# GSTF2 Glutathione S-transferase F2, Arabidopsis thaliana [P46422]

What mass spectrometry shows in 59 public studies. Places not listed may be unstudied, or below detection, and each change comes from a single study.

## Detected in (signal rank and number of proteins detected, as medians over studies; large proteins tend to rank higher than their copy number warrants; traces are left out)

• leaf trichomes [rank 18 of 940 (1 study)]
• leaf epidermis (Arabidopsis thaliana with Fusarium graminearum) [rank 43 of 3600 (1 study)]
• leaf epidermis [rank 48 of 3700 (1 study)]
• whole plant [rank 70 of 4600 (4 studies, 23 to 180)]
• seedling (Arabidopsis thaliana with Actinacidiphila cocklensis) [rank 70 of 2400 (1 study)]
• seedling (Arabidopsis thaliana with Actinacidiphila bryophytorum) [rank 74 of 2400 (1 study)]
• root [rank 130 of 4800 (7 studies, 72 to 3200)]
• rosette [rank 140 of 3800 (3 studies, 98 to 260)]
• leaf [rank 170 of 2300 (12 studies, middle half 96 to 200)]
• seed [rank 140 of 1400 (3 studies, 120 to 150)]
• shoot [rank 350 of 5200 (4 studies, 190 to 840)]
• dry seed [rank 270 of 2800 (1 study)]
• seedling [rank 360 of 4300 (15 studies, middle half 120 to 760)]

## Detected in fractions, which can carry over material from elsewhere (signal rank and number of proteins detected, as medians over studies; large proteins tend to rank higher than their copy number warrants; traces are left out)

• leaf apoplast, apoplastic fluid (Arabidopsis thaliana with Albugo candida) [rank 10 of 2000 (1 study)]
• leaf apoplast, apoplastic fluid (Arabidopsis thaliana with Albugo laibachii) [rank 21 of 2000 (1 study)]
• hypocotyl, cytosol [rank 80 of 2900 (1 study)]
• leaf, apoplastic fluid [rank 62 of 1300 (1 study)]
• leaf, Golgi apparatus [rank 81 of 730 (1 study)]
• leaf, ammonium sulfate fraction [rank 140 of 1300 (1 study)]
• leaf apoplast, apoplastic fluid [rank 170 of 1400 (2 studies, 110 to 220)]
• cotyledon, soluble fraction [rank 250 of 1800 (1 study)]
• leaf, soluble fraction [rank 280 of 2000 (2 studies, 160 to 400)]
• leaf, chloroplasts [rank 240 of 1400 (1 study)]
• root, plasma membrane [rank 710 of 4800 (1 study)]

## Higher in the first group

• leaves of mature rosette of Arabidopsis thaliana; ciaf1-1 mutant vs wild type Col-0: 1.4-fold (n=2)
• leaves of Arabidopsis thaliana plants; hypk-1 mutant vs wild type: 1.6-fold (n=3)
• leaves of Arabidopsis thaliana plants; hypk-3 mutant vs wild type: 1.8-fold (n=3)
• leaves of Arabidopsis thaliana; amiNAA10 knockdown vs wild type: 2-fold (n=3)
• leaves of 28-day-old Arabidopsis thaliana plants; pNHP1 line vs wild type: 2.8-fold (n=3)
• leaves of 28-day-old Arabidopsis thaliana plants; pNHP2 line vs wild type: 3.1-fold (n=3)
• apoplastic fluid from leaves of Arabidopsis thaliana; Albugo candida Nc2 infection (10 days) vs uninfected: 11-fold (n=3)
• roots of Arabidopsis thaliana Col-0 seedlings; 300 mM mannitol vs control, 24 h: 2.2-fold (n=4)
• seedlings of Arabidopsis thaliana Col-0; 150 mM NaCl for 2 days vs untreated, in Col-0: 2.2-fold (n=3)
• seedlings of Arabidopsis thaliana bes1-D mutant; 150 mM NaCl for 2 days vs untreated, in bes1-D: 2.9-fold (n=3)
• 12-day-old Arabidopsis thaliana seedlings; snap33-1 mutant vs wild type: 6.4-fold (n=3)
• shoots of 14-day-old Arabidopsis thaliana seedlings grown on MS Gelzan plates; proUBQ10::sfGFP-MfnG (OMY-producing) vs wild type: 2.2-fold (n=3)
• Arabidopsis thaliana Col-0 plants; carbon starvation vs control with carbon: 1.9-fold (n=4)
• Arabidopsis thaliana plants; carbon starvation vs control with carbon, in atg8 nine-gene mutant: 2-fold (n=4)

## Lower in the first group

• seeds of Arabidopsis thaliana Col-0; 48 h vs 26 h after imbibition: 1.6-fold (n=3)

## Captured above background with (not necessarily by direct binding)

• anti-GFP pull-downs from Arabidopsis thaliana root cultures expressing SCE1-mVenus; SCE1-mVenus pull-down vs VAM3-mVenus and SHR-mVenus negative-control pull-downs: quantified only in SCE1 control (n=3)
• anti-HA immunoprecipitates from Arabidopsis thaliana seedlings; 3HA-FBW2 pull-down in ago1-27 mutant vs Col-0 control: quantified only in FBW2 in ago1-27 (n=4)

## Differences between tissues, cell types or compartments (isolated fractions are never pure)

• Arabidopsis thaliana; purified trichomes vs trichome-depleted leaf: 4.5-fold lower (n=4)